Title: EIF2B3, Translation initiation factor eIF2B subunit gamma, Bos taurus [A5PJI7]

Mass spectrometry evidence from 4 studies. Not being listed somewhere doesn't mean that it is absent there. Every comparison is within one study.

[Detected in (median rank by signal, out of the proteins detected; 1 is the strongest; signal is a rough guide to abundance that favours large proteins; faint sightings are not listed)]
arcuate nucleus; #1900 of 4300 (1 study)
submandibular gland; #1800 of 3100 (1 study)
rumen epithelium; #1900 of 3000 (1 study)
kidney; #2700 of 5200 (1 study)